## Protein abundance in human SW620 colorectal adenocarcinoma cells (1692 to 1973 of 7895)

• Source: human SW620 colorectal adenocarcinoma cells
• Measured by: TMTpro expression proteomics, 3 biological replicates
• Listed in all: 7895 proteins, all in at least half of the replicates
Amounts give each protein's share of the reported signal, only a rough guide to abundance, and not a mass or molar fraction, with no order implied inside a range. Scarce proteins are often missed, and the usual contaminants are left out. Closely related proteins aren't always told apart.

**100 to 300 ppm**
ACOT1 (Acyl-coenzyme A thioesterase 1) [Q86TX2]; AK3 (GTP:AMP phosphotransferase AK3, mitochondrial) [Q9UIJ7]; ALDH16A1 (Aldehyde dehydrogenase family 16 member A1) [Q8IZ83]; ANKHD1 (Ankyrin repeat and KH domain-containing protein 1) [Q8IWZ3]; AP2A2 (AP-2 complex subunit alpha-2) [O94973]; ARFGEF2 (Brefeldin A-inhibited guanine nucleotide-exchange protein 2) [Q9Y6D5]; ARFIP1 (Arfaptin-1) [P53367]; ARL3 (ADP-ribosylation factor-like protein 3) [P36405]; ARPC5L (Actin-related protein 2/3 complex subunit 5-like protein) [Q9BPX5]; ATP2B1 (Plasma membrane calcium-transporting ATPase 1) [P20020]; BANF1 (Barrier-to-autointegration factor) [O75531]; BCAS2 (Pre-mRNA-splicing factor SPF27) [O75934]; BYSL (Bystin) [Q13895]; C2CD5 (C2 domain-containing protein 5) [Q86YS7]; CASK (Peripheral plasma membrane protein CASK) [O14936].
CBS (Cystathionine beta-synthase) [P35520]; CDK11B (Cyclin-dependent kinase 11B) [P21127]; CEMIP2 (Cell surface hyaluronidase CEMIP2) [Q9UHN6]; CENPV (Centromere protein V) [Q7Z7K6]; CLASP1 (CLIP-associating protein 1) [Q7Z460]; CLPB (Mitochondrial disaggregase) [Q9H078]; COLGALT1 (Procollagen galactosyltransferase 1) [Q8NBJ5]; COPG2 (Coatomer subunit gamma-2) [Q9UBF2]; CPT2 (Carnitine O-palmitoyltransferase 2, mitochondrial) [P23786]; CSRP2 (Cysteine and glycine-rich protein 2) [Q16527]; CTPS2 (CTP synthase 2) [Q9NRF8]; CWC15 (Spliceosome-associated protein CWC15 homolog) [Q9P013]; DENR (Density-regulated protein) [O43583]; DNAAF5 (Dynein axonemal assembly factor 5) [Q86Y56]; DPM1 (Dolichol-phosphate mannosyltransferase subunit 1) [O60762].
DST (Dystonin) [Q03001]; EDF1 (Endothelial differentiation-related factor 1) [O60869]; EIF1B (Eukaryotic translation initiation factor 1b) [O60739]; ERLIN1 (Erlin-1) [O75477]; EXOSC8 (Exosome complex component RRP43) [Q96B26]; FTO (Alpha-ketoglutarate-dependent dioxygenase FTO) [Q9C0B1]; GCLC (Glutamate--cysteine ligase catalytic subunit) [P48506]; GPX4 (Phospholipid hydroperoxide glutathione peroxidase GPX4) [P36969]; HGS (Hepatocyte growth factor-regulated tyrosine kinase substrate) [O14964]; HOOK1 (Protein Hook homolog 1) [Q9UJC3]; HSD17B11 (Estradiol 17-beta-dehydrogenase 11) [Q8NBQ5]; IK (Protein Red) [Q13123]; ILVBL (2-hydroxyacyl-CoA lyase 2) [A1L0T0]; IMPA1 (Inositol monophosphatase 1) [P29218]; IPO4 (Importin-4) [Q8TEX9].
IWS1 (Protein IWS1 homolog) [Q96ST2]; JPT2 (Jupiter microtubule associated homolog 2) [Q9H910]; KIF11 (Kinesin-like protein KIF11) [P52732]; LANCL1 (Glutathione S-transferase LANCL1) [O43813]; LCK (Tyrosine-protein kinase Lck) [P06239]; LNPEP (Leucyl-cystinyl aminopeptidase) [Q9UIQ6]; MCMBP (Mini-chromosome maintenance complex-binding protein) [Q9BTE3]; MESD (LRP chaperone MESD) [Q14696]; MIA3 (Transport and Golgi organization protein 1 homolog) [Q5JRA6]; MMAB (Corrinoid adenosyltransferase MMAB) [Q96EY8]; MRM3 (rRNA methyltransferase 3, mitochondrial) [Q9HC36]; MRPL12 (Large ribosomal subunit protein bL12m) [P52815]; MRPL22 (Large ribosomal subunit protein uL22m) [Q9NWU5]; MRPS6 (Small ribosomal subunit protein bS6m) [P82932]; NAA25 (N-alpha-acetyltransferase 25, NatB auxiliary subunit) [Q14CX7].
NDUFA5 (NADH dehydrogenase [ubiquinone] 1 alpha subcomplex subunit 5) [Q16718]; NIPBL (Nipped-B-like protein) [Q6KC79]; NOB1 (RNA-binding protein NOB1) [Q9ULX3]; NOP14 (Nucleolar protein 14) [P78316]; NOP16 (Nucleolar protein 16) [Q9Y3C1]; NSUN5 (28S rRNA (cytosine-C(5))-methyltransferase) [Q96P11]; NT5DC1 (5'-nucleotidase domain-containing protein 1) [Q5TFE4]; NUP85 (Nuclear pore complex protein Nup85) [Q9BW27]; NUP88 (Nuclear pore complex protein Nup88) [Q99567]; OGFR (Opioid growth factor receptor) [Q9NZT2]; OGT (UDP-N-acetylglucosamine--peptide N-acetylglucosaminyltransferase 110 kDa subunit) [O15294]; PAF1 (RNA polymerase II-associated factor 1 homolog) [Q8N7H5]; PAK1IP1 (p21-activated protein kinase-interacting protein 1) [Q9NWT1]; PAPSS1 (Bifunctional 3'-phosphoadenosine 5'-phosphosulfate synthase 1) [O43252]; PAWR (PRKC apoptosis WT1 regulator protein) [Q96IZ0].
PCID2 (PCI domain-containing protein 2) [Q5JVF3]; PGLS (6-phosphogluconolactonase) [O95336]; PMM2 (Phosphomannomutase 2) [O15305]; POLR1A (DNA-directed RNA polymerase I subunit RPA1) [O95602]; PPFIA1 (Liprin-alpha-1) [Q13136]; PPP1CB (Serine/threonine-protein phosphatase PP1-beta catalytic subunit) [P62140]; PPP4R3A (Serine/threonine-protein phosphatase 4 regulatory subunit 3A) [Q6IN85]; PPP6R3 (Serine/threonine-protein phosphatase 6 regulatory subunit 3) [Q5H9R7]; PPT1 (Palmitoyl-protein thioesterase 1) [P50897]; PQBP1 (Polyglutamine-binding protein 1) [O60828]; PRCP (Lysosomal Pro-X carboxypeptidase) [P42785]; PREB (Guanine nucleotide-exchange factor SEC12) [Q9HCU5]; PSMB4 (Proteasome subunit beta type-4) [P28070]; PTPN1 (Tyrosine-protein phosphatase non-receptor type 1) [P18031]; QDPR (Dihydropteridine reductase) [P09417].
RAB5C (Ras-related protein Rab-5C) [P51148]; RALB (Ras-related protein Ral-B) [P11234]; RB1 (Retinoblastoma-associated protein) [P06400]; RBM27 (RNA-binding protein 27) [Q9P2N5]; RNASEH2A (Ribonuclease H2 subunit A) [O75792]; ROCK1 (Rho-associated protein kinase 1) [Q13464]; SAMHD1 (Deoxynucleoside triphosphate triphosphohydrolase SAMHD1) [Q9Y3Z3]; SF3B6 (Splicing factor 3B subunit 6) [Q9Y3B4]; SLC25A11 (Mitochondrial 2-oxoglutarate/malate carrier protein) [Q02978]; SMN1 (Survival motor neuron protein) [Q16637]; SPR (Sepiapterin reductase) [P35270]; SRI (Sorcin) [P30626]; SRP19 (Signal recognition particle 19 kDa protein) [P09132]; SSR3 (Translocon-associated protein subunit gamma) [Q9UNL2]; STAT3 (Signal transducer and activator of transcription 3) [P40763].
SUGP2 (SURP and G-patch domain-containing protein 2) [Q8IX01]; SUMO2 (Small ubiquitin-related modifier 2) [P61956]; SUN1 (SUN domain-containing protein 1) [O94901]; TECR (Very-long-chain enoyl-CoA reductase) [Q9NZ01]; TERF2 (Telomeric repeat-binding factor 2) [Q15554]; THOC1 (THO complex subunit 1) [Q96FV9]; TPX2 (Targeting protein for Xklp2) [Q9ULW0]; TRIP13 (Pachytene checkpoint protein 2 homolog) [Q15645]; TST (Thiosulfate sulfurtransferase) [Q16762]; TTN (Titin) [Q8WZ42]; UBE2K (Ubiquitin-conjugating enzyme E2 K) [P61086]; UBE2O ((E3-independent) E2 ubiquitin-conjugating enzyme) [Q9C0C9]; UFD1 (Ubiquitin recognition factor in ER-associated degradation protein 1) [Q92890]; USP47 (Ubiquitin carboxyl-terminal hydrolase 47) [Q96K76]; WASHC2A (WASH complex subunit 2A) [Q641Q2].
ZC3H11A (Zinc finger CCCH domain-containing protein 11A) [O75152]; ZNF598 (E3 ubiquitin-protein ligase ZNF598) [Q86UK7].

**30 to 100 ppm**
ACY1 (Aminoacylase-1) [Q03154]; ADAM10 (Disintegrin and metalloproteinase domain-containing protein 10) [O14672]; ADD1 (Alpha-adducin) [P35611]; AKAP9 (A-kinase anchor protein 9) [Q99996]; ALDH6A1 (Methylmalonate-semialdehyde/malonate-semialdehyde dehydrogenase [acylating], mitochondrial) [Q02252]; ANAPC1 (Anaphase-promoting complex subunit 1) [Q9H1A4]; ANLN (Anillin) [Q9NQW6]; ANP32E (Acidic leucine-rich nuclear phosphoprotein 32 family member E) [Q9BTT0]; AP2S1 (AP-2 complex subunit sigma) [P53680]; ARFGAP2 (ADP-ribosylation factor GTPase-activating protein 2) [Q8N6H7]; ARHGEF12 (Rho guanine nucleotide exchange factor 12) [Q9NZN5]; ASPSCR1 (Tether containing UBX domain for GLUT4) [Q9BZE9]; ATP5PO (ATP synthase peripheral stalk subunit OSCP, mitochondrial) [P48047]; ATP6V1E1 (V-type proton ATPase subunit E 1) [P36543].
BPNT1 (3'(2'),5'-bisphosphate nucleotidase 1) [O95861]; C11orf54 (Ester hydrolase C11orf54) [Q9H0W9]; CCDC6 (Coiled-coil domain-containing protein 6) [Q16204]; CDK5RAP3 (CDK5 regulatory subunit-associated protein 3) [Q96JB5]; CKB (Creatine kinase B-type) [P12277]; CLASP2 (CLIP-associating protein 2) [O75122]; CLIP2 (CAP-Gly domain-containing linker protein 2) [Q9UDT6]; CLTA (Clathrin light chain A) [P09496]; CNOT3 (CCR4-NOT transcription complex subunit 3) [O75175]; COPE (Coatomer subunit epsilon) [O14579]; COX5A (Cytochrome c oxidase subunit 5A, mitochondrial) [P20674]; CPPED1 (Serine/threonine-protein phosphatase CPPED1) [Q9BRF8]; CRMP1 (Dihydropyrimidinase-related protein 1) [Q14194]; CRNKL1 (Crooked neck-like protein 1) [Q9BZJ0].
CTBP1 (C-terminal-binding protein 1) [Q13363]; DCK (Deoxycytidine kinase) [P27707]; DDT (D-dopachrome decarboxylase) [P30046]; DDX41 (Probable ATP-dependent RNA helicase DDX41) [Q9UJV9]; DDX56 (Probable ATP-dependent RNA helicase DDX56) [Q9NY93]; DFFA (DNA fragmentation factor subunit alpha) [O00273]; DHRS7 (Dehydrogenase/reductase SDR family member 7) [Q9Y394]; DNAJC13 (DnaJ homolog subfamily C member 13) [O75165]; DNAJC19 (Mitochondrial import inner membrane translocase subunit TIM14) [Q96DA6]; EIF4A2 (Eukaryotic initiation factor 4A-II) [Q14240]; EPHX1 (Epoxide hydrolase 1) [P07099]; ETNK1 (Ethanolamine kinase 1) [Q9HBU6]; EXOC8 (Exocyst complex component 8) [Q8IYI6]; EXOSC2 (Exosome complex component RRP4) [Q13868].
EXOSC7 (Exosome complex component RRP42) [Q15024]; FARSA (Phenylalanine--tRNA ligase alpha subunit) [Q9Y285]; FIP1L1 (Pre-mRNA 3'-end-processing factor FIP1) [Q6UN15]; FKBP8 (Peptidyl-prolyl cis-trans isomerase FKBP8) [Q14318]; FN3KRP (Ketosamine-3-kinase) [Q9HA64]; FYN (Tyrosine-protein kinase Fyn) [P06241]; GNA13 (Guanine nucleotide-binding protein subunit alpha-13) [Q14344]; GSK3B (Glycogen synthase kinase-3 beta) [P49841]; GYG1 (Glycogenin-1) [P46976]; HEBP1 (Heme-binding protein 1) [Q9NRV9]; HIBCH (3-hydroxyisobutyryl-CoA hydrolase, mitochondrial) [Q6NVY1]; HKDC1 (Hexokinase HKDC1) [Q2TB90]; HLA-C (HLA class I histocompatibility antigen, C alpha chain) [P10321]; IGBP1 (Immunoglobulin-binding protein 1) [P78318].
INTS3 (Integrator complex subunit 3) [Q68E01]; ISOC1 (Isochorismatase domain-containing protein 1) [Q96CN7]; LRPAP1 (Alpha-2-macroglobulin receptor-associated protein) [P30533]; LSG1 (Large subunit GTPase 1 homolog) [Q9H089]; LSM14B (Protein LSM14 homolog B) [Q9BX40]; LSM2 (U6 snRNA-associated Sm-like protein LSm2) [Q9Y333]; LYPLA2 (Acyl-protein thioesterase 2) [O95372]; MCTS1 (Malignant T-cell-amplified sequence 1) [Q9ULC4]; MIX23 (Protein MIX23) [Q4VC31]; MLEC (Malectin) [Q14165]; MRPL11 (Large ribosomal subunit protein uL11m) [Q9Y3B7]; MRPL37 (Large ribosomal subunit protein mL37) [Q9BZE1]; MRPL38 (Large ribosomal subunit protein mL38) [Q96DV4]; MRPS18A (Large ribosomal subunit protein mL66) [Q9NVS2].
MRPS26 (Small ribosomal subunit protein mS26) [Q9BYN8]; MTCH2 (Mitochondrial carrier homolog 2) [Q9Y6C9]; MVP (Major vault protein) [Q14764]; MYO1E (Unconventional myosin-Ie) [Q12965]; NAA10 (N-alpha-acetyltransferase 10) [P41227]; NADK2 (NAD kinase 2, mitochondrial) [Q4G0N4]; NAPRT (Nicotinate phosphoribosyltransferase) [Q6XQN6]; NAXE (NAD(P)H-hydrate epimerase) [Q8NCW5]; NCOA5 (Nuclear receptor coactivator 5) [Q9HCD5]; NDUFA7 (NADH dehydrogenase [ubiquinone] 1 alpha subcomplex subunit 7) [O95182]; NDUFA9 (NADH dehydrogenase [ubiquinone] 1 alpha subcomplex subunit 9, mitochondrial) [Q16795]; NDUFAF4 (NADH dehydrogenase [ubiquinone] 1 alpha subcomplex assembly factor 4) [Q9P032]; NDUFV2 (NADH dehydrogenase [ubiquinone] flavoprotein 2, mitochondrial) [P19404]; NFS1 (Cysteine desulfurase) [Q9Y697].
NHLRC2 (NHL repeat-containing protein 2) [Q8NBF2]; NOL10 (Nucleolar protein 10) [Q9BSC4]; NOL7 (U3 small nucleolar RNA-associated protein NOL7) [Q9UMY1]; NOL8 (Nucleolar protein 8) [Q76FK4]; NUDT3 (Diphosphoinositol polyphosphate phosphohydrolase 1) [O95989]; NUFIP2 (FMR1-interacting protein NUFIP2) [Q7Z417]; NUP37 (Nucleoporin Nup37) [Q8NFH4]; NXF1 (Nuclear RNA export factor 1) [Q9UBU9]; PAAF1 (Proteasomal ATPase-associated factor 1) [Q9BRP4]; PARN (Poly(A)-specific ribonuclease PARN) [O95453]; PDXDC1 (Pyridoxal-dependent decarboxylase domain-containing protein 1) [Q6P996]; PKP2 (Plakophilin-2) [Q99959]; PLXNB2 (Plexin-B2) [O15031]; PM20D2 (Xaa-Arg dipeptidase) [Q8IYS1].
POF1B (Protein POF1B) [Q8WVV4]; POFUT1 (GDP-fucose protein O-fucosyltransferase 1) [Q9H488]; POLDIP3 (Polymerase delta-interacting protein 3) [Q9BY77]; POLR1B (DNA-directed RNA polymerase I subunit RPA2) [Q9H9Y6]; POLR2H (DNA-directed RNA polymerases I, II, and III subunit RPABC3) [P52434]; PPIG (Peptidyl-prolyl cis-trans isomerase G) [Q13427]; PPIH (Peptidyl-prolyl cis-trans isomerase H) [O43447]; PPP1R8 (Nuclear inhibitor of protein phosphatase 1) [Q12972]; PPP2R5D (Serine/threonine-protein phosphatase 2A 56 kDa regulatory subunit delta isoform) [Q14738]; PRMT3 (Protein arginine N-methyltransferase 3) [O60678]; PROX1 (Prospero homeobox protein 1) [Q92786]; PSMD9 (26S proteasome non-ATPase regulatory subunit 9) [O00233]; PTBP3 (Polypyrimidine tract-binding protein 3) [O95758]; RAB3GAP1 (Rab3 GTPase-activating protein catalytic subunit) [Q15042].
RBBP5 (Retinoblastoma-binding protein 5) [Q15291]; RFC1 (Replication factor C subunit 1) [P35251]; RPIA (Ribose-5-phosphate isomerase) [P49247]; RRP1 (Ribosomal RNA processing protein 1 homolog A) [P56182]; RSL24D1 (Probable ribosome biogenesis protein RLP24) [Q9UHA3]; SARS2 (Serine--tRNA ligase, mitochondrial) [Q9NP81]; SCCPDH (Saccharopine dehydrogenase-like oxidoreductase) [Q8NBX0]; SDAD1 (Protein SDA1 homolog) [Q9NVU7]; SEC16A (Protein transport protein Sec16A) [O15027]; SH3GLB2 (Endophilin-B2) [Q9NR46]; SKP1 (S-phase kinase-associated protein 1) [P63208]; SLC12A2 (Solute carrier family 12 member 2) [P55011]; SLC12A7 (Solute carrier family 12 member 7) [Q9Y666]; SLC25A4 (ADP/ATP translocase 1) [P12235].
SLC2A3 (Solute carrier family 2, facilitated glucose transporter member 3) [P11169]; SNRPG (Small nuclear ribonucleoprotein G) [P62308]; SNX5 (Sorting nexin-5) [Q9Y5X3]; SPEN (Msx2-interacting protein) [Q96T58]; SSR4 (Translocon-associated protein subunit delta) [P51571]; STIM1 (Stromal interaction molecule 1) [Q13586]; STK38L (Serine/threonine-protein kinase 38-like) [Q9Y2H1]; STT3A (Dolichyl-diphosphooligosaccharide--protein glycosyltransferase subunit STT3A) [P46977]; STX4 (Syntaxin-4) [Q12846]; SUPV3L1 (ATP-dependent RNA helicase SUPV3L1, mitochondrial) [Q8IYB8]; TBCE (Tubulin-specific chaperone E) [Q15813]; TFG (Protein TFG) [Q92734]; TIMM13 (Mitochondrial import inner membrane translocase subunit Tim13) [Q9Y5L4]; TMA16 (Translation machinery-associated protein 16) [Q96EY4].
TMA7 (Translation machinery-associated protein 7) [Q9Y2S6]; TOR1AIP1 (Torsin-1A-interacting protein 1) [Q5JTV8]; TRNT1 (CCA tRNA nucleotidyltransferase 1, mitochondrial) [Q96Q11]; TRRAP (Transformation/transcription domain-associated protein) [Q9Y4A5]; TSPO (Translocator protein) [P30536]; TWF1 (Twinfilin-1) [Q12792]; TXNRD2 (Thioredoxin reductase 2, mitochondrial) [Q9NNW7]; UBR5 (E3 ubiquitin-protein ligase UBR5) [O95071]; UFC1 (Ubiquitin-fold modifier-conjugating enzyme 1) [Q9Y3C8]; USP39 (Ubiquitin carboxyl-terminal hydrolase 39) [Q53GS9]; VCPIP1 (Deubiquitinating protein VCPIP1) [Q96JH7]; VPS13C (Intermembrane lipid transfer protein VPS13C) [Q709C8]; VTA1 (Vacuolar protein sorting-associated protein VTA1 homolog) [Q9NP79]; WDR44 (WD repeat-containing protein 44) [Q5JSH3].
WDR46 (WD repeat-containing protein 46) [O15213]; WDR5 (WD repeat-containing protein 5) [P61964]; WDR82 (WD repeat-containing protein 82) [Q6UXN9]; XPOT (Exportin-T) [O43592]; YY1 (Transcriptional repressor protein YY1) [P25490]; ZC3H18 (Zinc finger CCCH domain-containing protein 18) [Q86VM9].